Homo sapiens RPS27AP5 40S ribosomal protein S27a

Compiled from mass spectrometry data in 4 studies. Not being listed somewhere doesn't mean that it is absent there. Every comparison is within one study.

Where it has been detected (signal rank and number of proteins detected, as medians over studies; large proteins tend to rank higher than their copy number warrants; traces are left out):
NCI-H292 cells: rank 100 of 6000 (1 study)
Flp-In T-REx 293 cells: rank 690 of 8300 (1 study)
bronchoalveolar lavage fluid: rank 1100 of 2000 (1 study)
SW620 cells: rank 4100 of 7200 (1 study)